PFC0760c – Protein PFC0760c, Plasmodium falciparum

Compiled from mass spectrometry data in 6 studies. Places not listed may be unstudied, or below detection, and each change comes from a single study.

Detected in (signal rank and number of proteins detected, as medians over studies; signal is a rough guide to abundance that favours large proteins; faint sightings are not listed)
- gametocytes | no. 1100 of 3300 (2 studies, 960 to 1200)
- cultured cells | no. 1500 of 3800 (2 studies, 1200 to 1900)
- asexual blood stage (Plasmodium falciparum with Homo sapiens) | no. 3200 of 5900 (1 study)

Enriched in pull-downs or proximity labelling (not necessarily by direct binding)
- PhIL1-BirA-GFP with biotin vs wild-type 3D7 with biotin, in streptavidin pull-downs from Plasmodium falciparum PfPhIL1-BirA-GFP blood-stage parasites vs streptavidin pull-downs from Plasmodium falciparum 3D7 blood-stage parasites: 2.3-fold (n=2)
- PfSAMS-GFP-BirA pull-down vs wild-type NF54 control pull-down, in streptavidin pull-downs from schizont-stage Plasmodium falciparum NF54 parasites cultured in human erythrocytes: quantified only in PfSAMS BioID (n=3)